## Pseudomonas aeruginosa modA Tungstate/molybdate/chromate-binding protein ModA [Q9I2N2]

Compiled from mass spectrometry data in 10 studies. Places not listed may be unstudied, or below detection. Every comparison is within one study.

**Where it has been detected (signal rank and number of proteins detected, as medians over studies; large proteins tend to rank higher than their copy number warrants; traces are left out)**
  pellicle biofilm  no. 780 of 1800 (1 study)
  cultured cells  no. 1500 of 3000 (7 studies, 530 to 2100)
  cultured cells (Pseudomonas aeruginosa with Pseudomonas phage phiKZ)  no. 1700 of 2700 (1 study)
  cultured cells (Pseudomonas aeruginosa with Pseudomonas phage WCHPA-P1)  no. 1900 of 3400 (1 study)
  intracellular in epithelial cells (Pseudomonas aeruginosa with Homo sapiens)  no. 2700 of 4200 (1 study)

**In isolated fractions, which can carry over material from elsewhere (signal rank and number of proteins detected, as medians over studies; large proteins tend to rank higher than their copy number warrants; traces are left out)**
  cultured cells, membranes  no. 840 of 3600 (1 study)